Title: I79_000386 – Heterogeneous nuclear ribonucleoprotein A3-like 1 in Cricetulus griseus [G3GS73]

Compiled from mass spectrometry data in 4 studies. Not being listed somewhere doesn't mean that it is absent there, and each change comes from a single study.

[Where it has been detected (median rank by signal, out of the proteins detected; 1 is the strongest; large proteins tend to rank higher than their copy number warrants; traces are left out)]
- CHO-K1 cells: rank 1100 of 4400 (3 studies, 260 to 1900)
- CHO-K1GS cells: rank 2000 of 4700 (1 study)

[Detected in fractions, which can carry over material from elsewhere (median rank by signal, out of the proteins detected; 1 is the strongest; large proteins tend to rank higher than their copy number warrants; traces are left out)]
- CHO cells, subcellular fractions pooled: rank 330 of 4600 (1 study)